Heterogeneous nuclear ribonucleoprotein H1 (hnrnph1) in Xenopus tropicalis [A0A7D9NL39]

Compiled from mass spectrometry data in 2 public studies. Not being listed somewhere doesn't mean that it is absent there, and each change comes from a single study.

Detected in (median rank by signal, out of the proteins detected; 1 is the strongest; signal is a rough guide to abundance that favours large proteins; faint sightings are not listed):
- toe tip; rank 520 of 2300 (1 study)
- embryo; rank 660 of 1900 (1 study)
- toe tip with claw; rank 730 of 2100 (1 study)
- back skin; rank 770 of 2100 (1 study)

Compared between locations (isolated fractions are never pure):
- clawless outer toe tips vs back skin, in Xenopus tropicalis: 1.7-fold higher (n=3)